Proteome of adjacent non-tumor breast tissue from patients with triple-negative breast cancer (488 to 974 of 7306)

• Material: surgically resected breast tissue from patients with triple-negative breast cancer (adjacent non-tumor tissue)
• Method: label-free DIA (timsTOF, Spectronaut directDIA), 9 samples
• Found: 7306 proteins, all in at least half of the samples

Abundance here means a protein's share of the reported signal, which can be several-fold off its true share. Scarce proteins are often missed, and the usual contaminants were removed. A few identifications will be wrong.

rank	id	protein id	share (%)	found in
488	A0A5C2FYG7	A0A5C2FYG7	0.029	9/9
489	GANAB	Q14697	0.029	9/9
490	EEF1B2	P24534	0.029	9/9
491	PGRMC2	O15173	0.029	9/9
492	A0A5C2GGS7	A0A5C2GGS7	0.029	9/9
493	DLAT	P10515	0.028	9/9
494	DDX5	P17844	0.028	9/9
495	ACTR2	P61160	0.028	9/9
496	ESD	P10768	0.028	9/9
497	SSR1	P43307	0.028	9/9
498	C1S	P09871	0.028	9/9
499	PSMA7	O14818	0.028	9/9
500	RPS13	P62277	0.028	9/9
501	PSMA5	P28066	0.028	9/9
502	VDAC1	P21796	0.028	9/9
503	AKR7A2	O43488	0.028	9/9
504	CKB	P12277	0.028	9/9
505	A0A5C2FU34	A0A5C2FU34	0.028	9/9
506	CAND1	Q86VP6	0.027	9/9
507	GPNMB	Q14956	0.027	9/9
508	HNRNPU	Q00839	0.027	9/9
509	A0A7S5C2Y9	A0A7S5C2Y9	0.027	9/9
510	PNP	P00491	0.027	9/9
511	A0A5C2GGH9	A0A5C2GGH9	0.027	9/9
512	A0A5C2GZG9	A0A5C2GZG9	0.027	9/9
513	TNXB	A0A3B3ISX9	0.027	9/9
514	IMMT	Q16891	0.027	9/9
515	CCT6A	P40227	0.027	9/9
516	SYNCRIP	O60506	0.027	9/9
517	SUCLG2	Q96I99	0.027	9/9
518	AK2	P54819	0.027	9/9
519	S100A9	P06702	0.027	9/9
520	ACADVL	P49748	0.027	9/9
521	A0A5C2GJG1	A0A5C2GJG1	0.027	9/9
522	CAPZA1	P52907	0.026	9/9
523	SERPINA4	P29622	0.026	9/9
524	RPL13	P26373	0.026	9/9
525	A0A7S5C026	A0A7S5C026	0.026	9/9
526	TUFM	P49411	0.026	9/9
527	COL4A1	P02462	0.026	9/9
528	RASIP1	Q5U651	0.026	9/9
529	ALDOC	P09972	0.026	9/9
530	PZP	P20742	0.026	8/9
531	HEBP2	Q9Y5Z4	0.026	9/9
532	VDAC3	Q9Y277	0.026	9/9
533	W8QEY1	W8QEY1	0.026	9/9
534	RPS12	P25398	0.026	9/9
535	B7Z6L0	B7Z6L0	0.026	9/9
536	PAFAH1B2	P68402	0.026	9/9
537	CAPNS1	P04632	0.026	9/9
538	U2AF2	P26368	0.026	9/9
539	CAPN1	P07384	0.026	9/9
540	ACTR3	P61158	0.026	9/9
541	COX7A2	P14406	0.025	9/9
542	A0A5C2G2R4	A0A5C2G2R4	0.025	9/9
543	ANXA7	P20073	0.025	9/9
544	RPS15A	P62244	0.025	9/9
545	A0A5C2G469	A0A5C2G469	0.025	9/9
546	ACO1	P21399	0.025	9/9
547	CTSG	P08311	0.025	9/9
548	THBS1	P07996	0.025	9/9
549	AK1	P00568	0.025	9/9
550	PDLIM1	O00151	0.025	9/9
551	OLFML1	Q6UWY5	0.025	9/9
552	DDX39B	Q13838	0.025	9/9
553	APRT	P07741	0.025	9/9
554	ATP5F1C	P36542	0.025	9/9
555	SUB1	P53999	0.025	9/9
556	MGST1	P10620	0.025	9/9
557	ABHD14B	Q96IU4	0.025	9/9
558	COX5B	P10606	0.025	9/9
559	RALB	P11234	0.025	9/9
560	PSMA4	P25789	0.025	9/9
561	EEF1A2	Q05639	0.024	9/9
562	HNRNPM	P52272	0.024	9/9
563	PDLIM7	Q9NR12	0.024	9/9
564	SEPTIN11	Q9NVA2	0.024	9/9
565	COL12A1	Q99715	0.024	9/9
566	MAOA	P21397	0.024	9/9
567	PSMA6	P60900	0.024	9/9
568	A0A5C2GHI6	A0A5C2GHI6	0.024	9/9
569	VPS35	Q96QK1	0.024	9/9
570	RPL13A	P40429	0.024	9/9
571	A8K5T0	A8K5T0	0.024	9/9
572	DECR1	Q16698	0.024	9/9
573	PARVA	Q9NVD7	0.024	9/9
574	CKAP4	Q07065	0.024	9/9
575	A0A5C2G5B9	A0A5C2G5B9	0.024	9/9
576	BANF1	O75531	0.024	9/9
577	HSD17B12	Q53GQ0	0.024	9/9
578	MVP	Q14764	0.024	9/9
579	LTA4H	P09960	0.024	9/9
580	B7Z899	B7Z899	0.024	9/9
581	TCP1	P17987	0.024	9/9
582	B2RAR6	B2RAR6	0.024	9/9
583	A0A5C2GA87	A0A5C2GA87	0.024	9/9
584	TMSB4X	P62328	0.023	9/9
585	A0A5C2GM41	A0A5C2GM41	0.023	9/9
586	Q8IWP6	Q8IWP6	0.023	9/9
587	ATIC	P31939	0.023	9/9
588	HNRNPK	A0A994J4E9	0.023	9/9
589	PCMT1	P22061	0.023	9/9
590	RPS25	P62851	0.023	9/9
591	ACP1	P24666	0.023	9/9
592	RPL27	P61353	0.023	9/9
593	ATP5MG	O75964	0.023	9/9
594	TNS1	Q9HBL0	0.023	9/9
595	SCAF1	Q9H7N4	0.023	9/9
596	SAA2-SAA4	A0A096LPE2	0.023	9/9
597	TINAGL1	Q9GZM7	0.023	9/9
598	CUTA	O60888	0.023	9/9
599	RPS14	P62263	0.023	9/9
600	NT5E	P21589	0.023	9/9
601	B7Z3F8	B7Z3F8	0.023	9/9
602	ATP5ME	P56385	0.023	9/9
603	RAN	P62826	0.023	9/9
604	SSR4	P51571	0.023	9/9
605	FBLN2	P98095	0.023	9/9
606	A0A5C2GC20	A0A5C2GC20	0.022	9/9
607	LRP1	Q07954	0.022	9/9
608	MAP4	A0A804HKE7	0.022	9/9
609	FBLN5	Q9UBX5	0.022	9/9
610	ERP29	P30040	0.022	9/9
611	PGRMC1	O00264	0.022	9/9
612	ARF4	C9JAK5	0.022	9/9
613	ITGB1	P05556	0.022	9/9
614	GSTM3	P21266	0.022	9/9
615	PPP2CB	P62714	0.022	9/9
616	CAST	A0A0C4DGB5	0.022	9/9
617	RPS6	P62753	0.022	9/9
618	ARHGDIB	P52566	0.022	9/9
619	PTMS	P20962	0.022	9/9
620	DLD	P09622	0.022	9/9
621	VWF	P04275	0.022	9/9
622	AHCY	P23526	0.022	9/9
623	CFI	P05156	0.022	9/9
624	FAH	P16930	0.022	9/9
625	RAB2A	P61019	0.022	9/9
626	APP	P05067	0.022	9/9
627	AGR2	O95994	0.022	9/9
628	F12	A0A0R7FJH5	0.022	9/9
629	XRCC5	P13010	0.022	9/9
630	A0A5C2GV41	A0A5C2GV41	0.021	9/9
631	EMILIN1	Q9Y6C2	0.021	9/9
632	SFPQ	P23246	0.021	9/9
633	A0A5C2G367	A0A5C2G367	0.021	9/9
634	SDHA	P31040	0.021	9/9
635	DRIP4	Q4W4Y1	0.021	9/9
636	PABPC1	P11940	0.021	9/9
637	GNB1	P62873	0.021	9/9
638	CD47	Q08722	0.021	9/9
639	RPL7	P18124	0.021	9/9
640	RUVBL1	Q9Y265	0.021	9/9
641	FTH1	P02794	0.021	9/9
642	A0A5C2GGS8	A0A5C2GGS8	0.021	9/9
643	NACA	E9PAV3	0.021	9/9
644	HIBADH	P31937	0.021	9/9
645	CALU	O43852	0.021	9/9
646	ERLIN1	O75477	0.021	9/9
647	HEXB	A0A024RAJ6	0.021	9/9
648	ASS1	P00966	0.021	9/9
649	COL5A2	P05997	0.021	9/9
650	RAB14	P61106	0.021	9/9
651	A0A5C2GBY4	A0A5C2GBY4	0.021	9/9
652	MAOB	P27338	0.021	9/9
653	PRDX4	Q13162	0.021	9/9
654	SEPTIN9	Q9UHD8	0.021	9/9
655	HMOX1	P09601	0.021	9/9
656	ANP32A	P39687	0.021	9/9
657	CAVIN2	O95810	0.02	9/9
658	NDUFS1	P28331	0.02	9/9
659	TYMP	P19971	0.02	9/9
660	HK1	P19367	0.02	9/9
661	A0A5C2G8T5	A0A5C2G8T5	0.02	9/9
662	PDHB	P11177	0.02	9/9
663	TMT1A	Q9H8H3	0.02	9/9
664	RPS2	P15880	0.02	9/9
665	A0A5C2GJV5	A0A5C2GJV5	0.02	9/9
666	NONO	Q15233	0.02	9/9
667	CCT5	P48643	0.02	9/9
668	RPL23A	P62750	0.02	9/9
669	PEDS1-UBE2V1	I3L0A0	0.02	9/9
670	PSMB1	P20618	0.02	9/9
671	G6PD	P11413	0.02	9/9
672	A0A7S5BY02	A0A7S5BY02	0.02	9/9
673	ANPEP	P15144	0.02	9/9
674	SSB	P05455	0.02	9/9
675	NANS	Q9NR45	0.02	9/9
676	ERLIN2	O94905	0.02	9/9
677	ILF2	Q12905	0.02	9/9
678	A0A5C2GAH2	A0A5C2GAH2	0.02	9/9
679	PSMC3	P17980	0.02	9/9
680	HSPA2	P54652	0.02	9/9
681	H2BC20P/H2BC19P	Q6DN03	0.02	9/9
682	A0A5C2FY02	A0A5C2FY02	0.02	9/9
683	NAPA	P54920	0.02	9/9
684	VWA1	Q6PCB0	0.02	9/9
685	PHPT1	Q9NRX4	0.02	9/9
686	A0A7S5BYR6	A0A7S5BYR6	0.02	9/9
687	RPP40	O75818	0.02	7/9
688	PSMD5	Q16401	0.02	9/9
689	A0A5C2GGM0	A0A5C2GGM0	0.019	9/9
690	EFEMP1	Q12805	0.019	9/9
691	Q59EF6	Q59EF6	0.019	9/9
692	PDXK	O00764	0.019	9/9
693	SCARB2	Q14108	0.019	9/9
694	TGM2	P21980	0.019	9/9
695	A0A5C2GDM9	A0A5C2GDM9	0.019	9/9
696	S100A13	Q99584	0.019	9/9
697	GNG2	P59768	0.019	9/9
698	PROS1	A0A3B3ISJ1	0.019	9/9
699	LIPE	Q05469	0.019	9/9
700	HEL-S-265	A0A0K0K1I0	0.019	9/9
701	A0A5C2GGF5	A0A5C2GGF5	0.019	9/9
702	ARPC2	O15144	0.019	9/9
703	ETFB	P38117	0.019	9/9
704	YWHAH	Q04917	0.019	9/9
705	SET	Q01105	0.019	9/9
706	PEPD	P12955	0.019	9/9
707	CD59	P13987	0.019	9/9
708	SNRPB	P14678	0.019	9/9
709	CD14	P08571	0.019	9/9
710	COMT	P21964	0.019	9/9
711	RBP4	P02753	0.019	9/9
712	ECM1	Q16610	0.019	9/9
713	ILF3	Q12906	0.019	9/9
714	HNRNPL	P14866	0.019	9/9
715	PSMA1	P25786	0.019	9/9
716	A0A7S5C3B1	A0A7S5C3B1	0.019	9/9
717	NDUFV2	P19404	0.019	9/9
718	A0A5C2FWW6	A0A5C2FWW6	0.019	9/9
719	PDLIM5	Q96HC4	0.019	9/9
720	A0A142CHG9	A0A142CHG9	0.019	9/9
721	EIF5A	P63241	0.019	9/9
722	CORO1B	Q9BR76	0.018	9/9
723	PTBP1	P26599	0.018	9/9
724	IDH2	P48735	0.018	9/9
725	GGT5	P36269	0.018	9/9
726	CCT4	P50991	0.018	9/9
727	SRSF1	Q07955	0.018	9/9
728	FTL	P02792	0.018	9/9
729	PTPA	Q15257	0.018	9/9
730	PRKAR2A	P13861	0.018	9/9
731	A0A5C2FV65	A0A5C2FV65	0.018	9/9
732	A0A5C2GE45	A0A5C2GE45	0.018	5/9
733	PSMD11	O00231	0.018	9/9
734	APOC4-APOC2	K7ER74	0.018	9/9
735	MGST3	O14880	0.018	9/9
736	SRSF7	Q16629	0.018	9/9
737	RPL11	P62913	0.018	9/9
738	AK3	Q9UIJ7	0.018	9/9
739	C5	P01031	0.018	9/9
740	CORO1C	Q9ULV4	0.018	9/9
741	ANXA8L1	Q5VT79	0.018	9/9
742	DDX3X	A0A0D9SF53	0.018	9/9
743	CALB2	P22676	0.018	9/9
744	C1R	A0A3B3ISR2	0.018	9/9
745	KHSRP	Q92945	0.018	9/9
746	ATP5PD	O75947	0.018	9/9
747	A0A679K5L3	A0A679K5L3	0.018	9/9
748	FLOT1	O75955	0.018	9/9
749	AP2B1	P63010	0.018	9/9
750	LAMA5	O15230	0.018	9/9
751	USP5	P45974	0.018	9/9
752	TPP1	O14773	0.017	9/9
753	ACADM	P11310	0.017	9/9
754	IGFALS	P35858	0.017	9/9
755	PPL	O60437	0.017	9/9
756	A0A5C2GJR4	A0A5C2GJR4	0.017	9/9
757	A0A5C2GGW2	A0A5C2GGW2	0.017	9/9
758	APEX1	P27695	0.017	9/9
759	MRC2	Q9UBG0	0.017	9/9
760	SNCG	O76070	0.017	9/9
761	A0A5C2GGC9	A0A5C2GGC9	0.017	9/9
762	ALDH6A1	Q02252	0.017	9/9
763	CD44	P16070	0.017	9/9
764	HINT1	P49773	0.017	9/9
765	ACO2	Q99798	0.017	9/9
766	CRYZ	Q08257	0.017	9/9
767	RNPEP	Q9H4A4	0.017	9/9
768	A0A5C2GT12	A0A5C2GT12	0.017	9/9
769	ATP1B1	P05026	0.017	9/9
770	ISYNA1	Q9NPH2	0.017	9/9
771	RPL27A	P46776	0.017	9/9
772	A0A5C2GN44	A0A5C2GN44	0.017	9/9
773	A0A5C2FXS7	A0A5C2FXS7	0.017	9/9
774	A0A068LKQ2	A0A068LKQ2	0.017	9/9
775	A0A5C2GA59	A0A5C2GA59	0.017	9/9
776	A8K0B6	A8K0B6	0.017	9/9
777	CPNE1	Q99829	0.017	9/9
778	DYNLRB1	Q9NP97	0.017	9/9
779	TMEM43	Q9BTV4	0.017	9/9
780	GNA11	P29992	0.017	9/9
781	A0A7S5C5S9	A0A7S5C5S9	0.017	9/9
782	ACY1	Q03154	0.017	9/9
783	RPL23	P62829	0.017	9/9
784	A0A5C2GRJ2	A0A5C2GRJ2	0.017	9/9
785	TMPO	P42167	0.017	9/9
786	COL6A6	A6NMZ7	0.017	9/9
787	A0A5C2GJ22	A0A5C2GJ22	0.017	9/9
788	Q0ZCJ1	Q0ZCJ1	0.017	9/9
789	A0A5C2FVX0	A0A5C2FVX0	0.017	9/9
790	SF3A1	Q15459	0.017	9/9
791	CFD	P00746	0.017	9/9
792	JMJD6	Q6NYC1	0.017	9/9
793	ATP5PO	P48047	0.017	9/9
794	PDHA1	P08559	0.017	9/9
795	RAB6A	Q6FGX3	0.016	9/9
796	A0A5C2FXX3	A0A5C2FXX3	0.016	9/9
797	DDX17	Q92841	0.016	9/9
798	A0A7S5EWS1	A0A7S5EWS1	0.016	9/9
799	DDAH1	O94760	0.016	9/9
800	GSTM2	P28161	0.016	9/9
801	PDCD4	Q53EL6	0.016	9/9
802	A0A5C2FUE0	A0A5C2FUE0	0.016	9/9
803	YWHAQ	P27348	0.016	9/9
804	BLVRA	P53004	0.016	9/9
805	CNN2	Q99439	0.016	9/9
806	A0A5C2GDE0	A0A5C2GDE0	0.016	9/9
807	A0A5C2G307	A0A5C2G307	0.016	9/9
808	ATP2A2	P16615	0.016	9/9
809	LRRC59	Q96AG4	0.016	9/9
810	A0A5C2FVX9	A0A5C2FVX9	0.016	9/9
811	RPS8	P62241	0.016	9/9
812	LSM3	P62310	0.016	9/9
813	QDPR	P09417	0.016	9/9
814	A0A7S5EVS2	A0A7S5EVS2	0.016	9/9
815	LBP	P18428	0.016	9/9
816	SLC25A6	P12236	0.016	9/9
817	SH3BGRL3	Q9H299	0.016	9/9
818	A0A5C2FUD7	A0A5C2FUD7	0.016	9/9
819	AEBP1	Q8IUX7	0.016	9/9
820	PSMA2	P25787	0.016	9/9
821	PAFAH1B3	Q15102	0.016	9/9
822	D6R9P3	D6R9P3	0.016	9/9
823	MOGS	Q13724	0.016	9/9
824	C1QBP	Q07021	0.016	9/9
825	PLTP	P55058	0.016	9/9
826	DCTN2	Q13561	0.016	9/9
827	SRSF2	Q01130	0.016	9/9
828	GPX4	P36969	0.016	9/9
829	B2M	P61769	0.015	9/9
830	MYLK	Q15746	0.015	9/9
831	RPS7	P62081	0.015	9/9
832	SRP9	P49458	0.015	9/9
833	PTGES3	Q15185	0.015	9/9
834	ARPC5	O15511	0.015	9/9
835	DDB1	Q16531	0.015	9/9
836	A0A5C2FWR3	A0A5C2FWR3	0.015	9/9
837	SEPTIN7	Q16181	0.015	9/9
838	RBBP4	Q09028	0.015	9/9
839	COPA	P53621	0.015	9/9
840	A0A5C2GJG0	A0A5C2GJG0	0.015	9/9
841	EIF3A	Q14152	0.015	9/9
842	SEC11A	H0YNG3	0.015	9/9
843	MGLL	Q99685	0.015	9/9
844	RCN1	Q15293	0.015	9/9
845	TXNL1	O43396	0.015	9/9
846	KIAA0930	Q6ICG6	0.015	9/9
847	NAXE	Q8NCW5	0.015	9/9
848	H1-5	P16401	0.015	9/9
849	SNTB2	Q13425	0.015	9/9
850	TXNDC17	Q9BRA2	0.015	9/9
851	OGDH	Q02218	0.015	9/9
852	A0A5C2GH20	A0A5C2GH20	0.015	9/9
853	EHD4	Q9H223	0.015	9/9
854	EHD1	Q9H4M9	0.015	9/9
855	SAMHD1	Q9Y3Z3	0.015	9/9
856	CYRIB	Q9NUQ9	0.015	9/9
857	CYCS	P99999	0.015	9/9
858	FOLR2	P14207	0.015	9/9
859	A0A125U0V1	A0A125U0V1	0.015	9/9
860	SPTA1	P02549	0.015	9/9
861	A0A5C2GW38	A0A5C2GW38	0.015	9/9
862	RUVBL2	Q9Y230	0.015	9/9
863	RAB10	P61026	0.015	9/9
864	FLOT2	E7EMK3	0.015	9/9
865	ERAP1	A0A0A7E7X3	0.015	9/9
866	PTMA	P06454	0.015	9/9
867	GET3	O43681	0.015	9/9
868	KANK2	Q63ZY3	0.015	9/9
869	RRAS2	P62070	0.015	9/9
870	A0A5C2GEA7	A0A5C2GEA7	0.015	9/9
871	CD5L	O43866	0.015	9/9
872	RCN3	Q96D15	0.015	9/9
873	A0A5C2FWX1	A0A5C2FWX1	0.015	9/9
874	KLKB1	P03952	0.015	9/9
875	PECAM1	P16284	0.014	9/9
876	FLNC	Q14315	0.014	9/9
877	FARSB	Q9NSD9	0.014	9/9
878	SEC22B	O75396	0.014	9/9
879	SUMO3	P55854	0.014	9/9
880	A0A5C2GJR5	A0A5C2GJR5	0.014	9/9
881	CALD1	Q05682	0.014	9/9
882	ANK1	P16157	0.014	9/9
883	PSMB3	P49720	0.014	9/9
884	AKAP12	Q02952	0.014	9/9
885	FSCN1	Q16658	0.014	9/9
886	HSPA12A	O43301	0.014	9/9
887	RPS5	P46782	0.014	9/9
888	COPS4	Q9BT78	0.014	9/9
889	EPB41	P11171	0.014	9/9
890	COTL1	Q14019	0.014	9/9
891	LAMTOR3	Q9UHA4	0.014	9/9
892	USP14	P54578	0.014	9/9
893	ADD3	Q9UEY8	0.014	9/9
894	A8K8B9	A8K8B9	0.014	9/9
895	GSTK1	Q9Y2Q3	0.014	9/9
896	MTHFD1	P11586	0.014	9/9
897	FCGRT	P55899	0.014	9/9
898	AP2M1	Q96CW1	0.014	9/9
899	FKBP9	O95302	0.014	9/9
900	TMED9	Q9BVK6	0.014	9/9
901	A0A5C2G1N6	A0A5C2G1N6	0.014	9/9
902	ESRRG	P62508	0.014	9/9
903	VPS29	Q9UBQ0	0.014	9/9
904	S100B	P04271	0.014	9/9
905	SERPINB1	P30740	0.014	9/9
906	GDI1	P31150	0.014	9/9
907	PGLYRP2	Q96PD5	0.014	9/9
908	NUTF2	P61970	0.014	9/9
909	PRKAR2B	P31323	0.014	9/9
910	SERPINB5	P36952	0.014	9/9
911	LASP1	Q14847	0.014	9/9
912	PFKL	P17858	0.014	9/9
913	A0A5C2GZS4	A0A5C2GZS4	0.014	9/9
914	PSMC2	P35998	0.014	9/9
915	GNAS	Q5JWF2	0.014	9/9
916	LMNB1	P20700	0.014	9/9
917	RAB1A	E7END7	0.014	9/9
918	A0A5C2GTJ4	A0A5C2GTJ4	0.014	9/9
919	RPS3A	P61247	0.014	9/9
920	LYZ	P61626	0.014	9/9
921	PODN	Q7Z5L7	0.014	9/9
922	ITGA1	P56199	0.014	9/9
923	A0A5C2FVL3	A0A5C2FVL3	0.014	9/9
924	A0A5C2GNK5	A0A5C2GNK5	0.014	9/9
925	MTPN	P58546	0.014	9/9
926	C0IMJ3	C0IMJ3	0.014	9/9
927	TPD52L2	O43399	0.014	9/9
928	A0A5C2FXS1	A0A5C2FXS1	0.014	9/9
929	SRP14	P37108	0.014	9/9
930	RPS20	P60866	0.014	9/9
931	EIF3CL/EIF3C	B5ME19	0.014	9/9
932	LONP1	K7EKE6	0.014	9/9
933	ATP1A1	P05023	0.014	9/9
934	SERPINA7	P05543	0.014	9/9
935	TTN	A0A0C4DG59	0.013	9/9
936	RPL8	P62917	0.013	9/9
937	SEC61G	P60059	0.013	9/9
938	DNM2	P50570	0.013	9/9
939	ELAVL1	Q15717	0.013	9/9
940	LMAN1	P49257	0.013	9/9
941	CGGBP1	Q9UFW8	0.013	9/9
942	E5RI56	E5RI56	0.013	9/9
943	MZB1	Q8WU39	0.013	9/9
944	CORO1A	P31146	0.013	9/9
945	ABCB6	Q9NP58	0.013	9/9
946	ARF6	P62330	0.013	9/9
947	A0A5C2G826	A0A5C2G826	0.013	9/9
948	SURF4	O15260	0.013	9/9
949	RPL7A	P62424	0.013	9/9
950	PC	P11498	0.013	9/9
951	SON	P18583	0.013	9/9
952	TKFC	Q3LXA3	0.013	9/9
953	ALAD	P13716	0.013	9/9
954	IGH@	Q6P089	0.013	9/9
955	A0A384MTZ1	A0A384MTZ1	0.013	9/9
956	A0A5C2GEJ3	A0A5C2GEJ3	0.013	9/9
957	RPL22	P35268	0.013	9/9
958	SERPINF2	P08697	0.013	9/9
959	A0A5C2G847	A0A5C2G847	0.013	9/9
960	TNC	Q4LE33	0.013	9/9
961	ECI1	P42126	0.013	9/9
962	TPR	P12270	0.013	9/9
963	STOML2	Q9UJZ1	0.013	9/9
964	STT3A	P46977	0.013	9/9
965	LMAN2	Q12907	0.013	9/9
966	HSPA4	P34932	0.013	9/9
967	RTRAF	Q9Y224	0.013	9/9
968	PA2G4	Q9UQ80	0.013	9/9
969	ITGA7	H0YJ98	0.013	9/9
970	LPP	Q93052	0.013	9/9
971	A0A5C2G0K7	A0A5C2G0K7	0.013	9/9
972	A0A5C2GPL7	A0A5C2GPL7	0.013	9/9
973	DHX9	Q08211	0.013	9/9
974	A0A5C2G3L5	A0A5C2G3L5	0.013	9/9